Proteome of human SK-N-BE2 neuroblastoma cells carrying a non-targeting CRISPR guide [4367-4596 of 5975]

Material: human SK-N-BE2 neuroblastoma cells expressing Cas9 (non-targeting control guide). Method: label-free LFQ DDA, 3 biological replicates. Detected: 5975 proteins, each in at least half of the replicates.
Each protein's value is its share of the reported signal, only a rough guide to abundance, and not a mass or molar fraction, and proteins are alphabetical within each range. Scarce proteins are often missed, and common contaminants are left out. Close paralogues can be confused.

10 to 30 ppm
ACBD5 (Acyl-CoA-binding domain-containing protein 5); ALDH6A1 (Methylmalonate-semialdehyde/malonate-semialdehyde dehydrogenase [acylating], mitochondrial); ARHGEF11 (Rho guanine nucleotide exchange factor 11); C2CD5 (C2 domain-containing protein 5); CAMLG (Guided entry of tail-anchored proteins factor CAMLG); CDCA5 (Sororin); CHGA (Chromogranin-A); CYFIP2 (Cytoplasmic FMR1-interacting protein 2); DEPTOR (DEP domain-containing mTOR-interacting protein); DPH1 (2-(3-amino-3-carboxypropyl)histidine synthase subunit 1); EPDR1 (Mammalian ependymin-related protein 1); FIBP (Acidic fibroblast growth factor intracellular-binding protein); GHITM (Growth hormone-inducible transmembrane protein); GK3/GK (Glycerol kinase 3); GLB1 (Beta-galactosidase); GON7 (EKC/KEOPS complex subunit GON7); GRAMD4 (GRAM domain-containing protein 4); HAUS4 (HAUS augmin-like complex subunit 4); ITGA6 (Integrin alpha-6); KATNA1 (Katanin p60 ATPase-containing subunit A1); LIN54 (Protein lin-54 homolog); NCOA6 (Nuclear receptor coactivator 6); NOL3 (Nucleolar protein 3).
NSMCE1 (Non-structural maintenance of chromosomes element 1 homolog); NUB1 (NEDD8 ultimate buster 1); NUDT15 (Nucleotide triphosphate diphosphatase NUDT15); PANX1 (Pannexin-1); PAXIP1 (PAX-interacting protein 1); PDRG1 (p53 and DNA damage-regulated protein 1); PHOX2B (Paired mesoderm homeobox protein 2B); PSD3 (PH and SEC7 domain-containing protein 3); PTPN9 (Tyrosine-protein phosphatase non-receptor type 9); RAB2B (Ras-related protein Rab-2B); RABGGTA (Geranylgeranyl transferase type-2 subunit alpha); SDF2 (Stromal cell-derived factor 2); SELENOI (Ethanolaminephosphotransferase 1); SGTB (Small glutamine-rich tetratricopeptide repeat-containing protein beta); SLC39A6 (Zinc transporter ZIP6); SLC6A15 (Sodium-dependent neutral amino acid transporter B(0)AT2); SV2A (Synaptic vesicle glycoprotein 2A); TBC1D9B (TBC1 domain family member 9B); TFAP4 (Transcription factor AP-4); TMEM119 (Transmembrane protein 119); TMEM230 (Transmembrane protein 230); TRAPPC11 (Trafficking protein particle complex subunit 11); UIMC1 (BRCA1-A complex subunit RAP80).
USP19 (Ubiquitin carboxyl-terminal hydrolase 19); VPS13A (Intermembrane lipid transfer protein VPS13A); ZNF146 (Zinc finger protein OZF); ZNHIT2 (Zinc finger HIT domain-containing protein 2).

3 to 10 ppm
A0A2R8Y611; ABHD11 (sn-1-specific diacylglycerol lipase ABHD11); ABHD14B (Putative protein-lysine deacylase ABHD14B); ADA (Adenosine deaminase); ADAM12 (Disintegrin and metalloproteinase domain-containing protein 12); ALAD (Delta-aminolevulinic acid dehydratase); ALKBH2 (DNA oxidative demethylase ALKBH2); ANKRD11 (Ankyrin repeat domain-containing protein 11); ARL14EP (ARL14 effector protein); ARMC9 (LisH domain-containing protein ARMC9); ARSB (Arylsulfatase B); ASRGL1 (Isoaspartyl peptidase/L-asparaginase); ATPAF2 (ATP synthase mitochondrial F1 complex assembly factor 2); AVEN (Cell death regulator Aven); BLOC1S1 (Biogenesis of lysosome-related organelles complex 1 subunit 1); C8orf82 (UPF0598 protein C8orf82); CAAP1 (Caspase activity and apoptosis inhibitor 1); CACHD1 (VWFA and cache domain-containing protein 1); CCDC22 (Coiled-coil domain-containing protein 22); CCP110 (Centriolar coiled-coil protein of 110 kDa); CD151 (CD151 antigen); CDK5RAP1 (Mitochondrial tRNA methylthiotransferase CDK5RAP1); CDKN2A (Cyclin-dependent kinase inhibitor 2A); CEMIP2 (Cell surface hyaluronidase CEMIP2); CEP350 (Centrosome-associated protein 350); CHMP3 (Charged multivesicular body protein 3); CLSPN (Claspin); CNN2 (Calponin-2).
CNOT4 (CCR4-NOT transcription complex subunit 4); CNOT6 (CCR4-NOT transcription complex subunit 6); CNPY4 (Protein canopy homolog 4); COG1 (Conserved oligomeric Golgi complex subunit 1); COQ8B (Atypical kinase COQ8B, mitochondrial); CRTC2 (CREB-regulated transcription coactivator 2); CSNK1D (Casein kinase I isoform delta); CTDP1 (RNA polymerase II subunit A C-terminal domain phosphatase); DDA1 (DET1- and DDB1-associated protein 1); DNAJB5 (DnaJ homolog subfamily B member 5); DNAJC6 (Auxilin); DSN1 (Kinetochore-associated protein DSN1 homolog); DUS2 (tRNA-dihydrouridine(20) synthase [NAD(P)+]-like); EDRF1 (Erythroid differentiation-related factor 1); EHHADH (Peroxisomal bifunctional enzyme); ELF2 (ETS-related transcription factor Elf-2); EMC10 (ER membrane protein complex subunit 10); EPN2 (Epsin-2); ERCC1 (DNA excision repair protein ERCC-1); ERGIC2 (Endoplasmic reticulum-Golgi intermediate compartment protein 2); EXD2 (Exonuclease 3'-5' domain-containing protein 2); EXO1 (Exonuclease 1); EXOC6 (Exocyst complex component 6); EXOC6B (Exocyst complex component 6B); FAM120B (Constitutive coactivator of peroxisome proliferator-activated receptor gamma); FAM219A (Protein FAM219A); FAM76B (Protein FAM76B); FBXL18 (F-box/LRR-repeat protein 18).
FBXO28 (F-box only protein 28); FIGNL1 (Fidgetin-like protein 1); FOXP1 (Forkhead box protein P1); GDPD1 (Lysophospholipase D GDPD1); GGA3 (ADP-ribosylation factor-binding protein GGA3); GLA (Alpha-galactosidase A); GMEB1 (Glucocorticoid modulatory element-binding protein 1); GOLPH3L (Golgi phosphoprotein 3-like); GORAB (RAB6-interacting golgin); GTPBP3 (5-taurinomethyluridine-[tRNA] synthase subunit GTPB3, mitochondrial); GUF1 (Translation factor GUF1, mitochondrial); HMCES (Abasic site processing protein HMCES); HSF1 (Heat shock factor protein 1); IFT25 (Intraflagellar transport protein 25 homolog); IQGAP3 (Ras GTPase-activating-like protein IQGAP3); IRAK1 (Interleukin-1 receptor-associated kinase 1); IRS2 (Insulin receptor substrate 2); JUND (Transcription factor JunD); KBTBD6 (Kelch repeat and BTB domain-containing protein 6); KDM1B (Lysine-specific histone demethylase 2); KDM5C (Lysine-specific demethylase 5C); KIF1B (Kinesin-like protein KIF1B); KNSTRN (Small kinetochore-associated protein); L2HGDH (L-2-hydroxyglutarate dehydrogenase, mitochondrial); LGR5 (Leucine-rich repeat-containing G-protein coupled receptor 5); LMAN2L (VIP36-like protein); LMCD1 (LIM and cysteine-rich domains protein 1); LMF2 (Lipase maturation factor 2).
LYSMD1 (LysM and putative peptidoglycan-binding domain-containing protein 1); LZTFL1 (Leucine zipper transcription factor-like protein 1); LZTS1 (Leucine zipper putative tumor suppressor 1); MADD (MAP kinase-activating death domain protein); MAGED1 (Melanoma-associated antigen D1); MAGI3 (Membrane-associated guanylate kinase, WW and PDZ domain-containing protein 3); MAN2C1 (Alpha-mannosidase 2C1); MAP4K3 (Mitogen-activated protein kinase kinase kinase kinase 3); MAP7D3 (MAP7 domain-containing protein 3); MAPRE3 (Microtubule-associated protein RP/EB family member 3); MASTL (Serine/threonine-protein kinase greatwall); MCM10 (Protein MCM10 homolog); MEAK7 (MTOR-associated protein MEAK7); MED11 (Mediator of RNA polymerase II transcription subunit 11); MGAT2 (Alpha-1,6-mannosyl-glycoprotein 2-beta-N-acetylglucosaminyltransferase); MTCL3 (Microtubule cross-linking factor 3); MYD88 (Myeloid differentiation primary response protein MyD88); MZT2B/MZT2A (Mitotic-spindle organizing protein 2B); NAA40 (N-alpha-acetyltransferase 40); NAPRT (Nicotinate phosphoribosyltransferase); NCAPH2 (Condensin-2 complex subunit H2); NEDD1 (Protein NEDD1); NEDD4 (E3 ubiquitin-protein ligase NEDD4); NFIA (Nuclear factor 1 A-type); NFX1 (Transcriptional repressor NF-X1); NOTCH2 (Neurogenic locus notch homolog protein 2); NRDE2 (Nuclear exosome regulator NRDE2); NUDT16L1 (Tudor-interacting repair regulator protein).
NUDT2 (Bis(5'-nucleosyl)-tetraphosphatase [asymmetrical]); NUFIP1 (FMR1-interacting protein NUFIP1); ORMDL3 (ORM1-like protein 3); OSTF1 (Osteoclast-stimulating factor 1); PCDHB16 (Protocadherin beta-16); PDP1 ([Pyruvate dehydrogenase [acetyl-transferring]]-phosphatase 1, mitochondrial); PDPK1/PDPK2P (3-phosphoinositide-dependent protein kinase 1); PGGT1B (Geranylgeranyl transferase type-1 subunit beta); PIMREG (Protein PIMREG); PLCB1 (1-phosphatidylinositol 4,5-bisphosphate phosphodiesterase beta-1); PLCB4 (1-phosphatidylinositol 4,5-bisphosphate phosphodiesterase beta-4); PPCS (Phosphopantothenate--cysteine ligase); PRR14 (Proline-rich protein 14); PSMG4 (Proteasome assembly chaperone 4); PYGM (Glycogen phosphorylase, muscle form); RBM38/RBM24 (RNA-binding protein 38); RDH13 (Retinol dehydrogenase 13); RIOK2 (Serine/threonine-protein kinase RIO2); RNF10 (E3 ubiquitin-protein ligase RNF10); RNF213 (E3 ubiquitin-protein ligase RNF213); RTL8C/RTL8B (Retrotransposon Gag-like protein 8C); SAR1B (Small COPII coat GTPase SAR1B); SDC1 (Syndecan-1); SDHC (Succinate dehydrogenase cytochrome b560 subunit, mitochondrial); SETD7 (Histone-lysine N-methyltransferase SETD7); SIL1 (Nucleotide exchange factor SIL1); SMARCAL1 (SWI/SNF-related matrix-associated actin-dependent regulator of chromatin subfamily A-like protein 1); SMG1 (Serine/threonine-protein kinase SMG1).
SNIP1 (Smad nuclear-interacting protein 1); SPNS1 (Protein spinster homolog 1); SPTY2D1 (Protein SPT2 homolog); STAM2 (Signal transducing adapter molecule 2); STX17 (Syntaxin-17); SULF2 (Extracellular sulfatase Sulf-2); SULT1E1 (Sulfotransferase 1E1); SUMF2 (Inactive C-alpha-formylglycine-generating enzyme 2); SUPT7L (STAGA complex 65 subunit gamma); TAF1/TAF1L (Transcription initiation factor TFIID subunit 1); TAF2 (Transcription initiation factor TFIID subunit 2); TAX1BP1 (Tax1-binding protein 1); TBP/TBPL2 (TATA-box-binding protein); TDRD1 (Tudor domain-containing protein 1); TGS1 (Trimethylguanosine synthase); TIPIN (TIMELESS-interacting protein); TONSL (Tonsoku-like protein); TRABD (TraB domain-containing protein); TRIAP1 (TP53-regulated inhibitor of apoptosis 1); TRIM26 (Tripartite motif-containing protein 26); TRMT11 (tRNA (guanine(10)-N(2))-methyltransferase TRMT11); TRUB2 (Pseudouridylate synthase TRUB2, mitochondrial); TSEN15 (tRNA-splicing endonuclease subunit Sen15); TTC17 (Tetratricopeptide repeat protein 17); TUT7 (Terminal uridylyltransferase 7); UBE2B (Ubiquitin-conjugating enzyme E2 B); UBXN2A (UBX domain-containing protein 2A); VIPAS39 (Spermatogenesis-defective protein 39 homolog).
VPS41 (Vacuolar protein sorting-associated protein 41 homolog); WASHC3 (WASH complex subunit 3); WDR41 (WD repeat-containing protein 41); WDR6 (tRNA (34-2'-O)-methyltransferase regulator WDR6); YIF1A (Protein YIF1A); YIPF3 (Protein YIPF3); YPEL5 (Protein yippee-like 5); ZCRB1 (Zinc finger CCHC-type and RNA-binding motif-containing protein 1); ZFHX3 (Zinc finger homeobox protein 3); ZMYND11 (Zinc finger MYND domain-containing protein 11); ZNF592 (Zinc finger protein 592); ZNF622 (Cytoplasmic 60S subunit biogenesis factor ZNF622).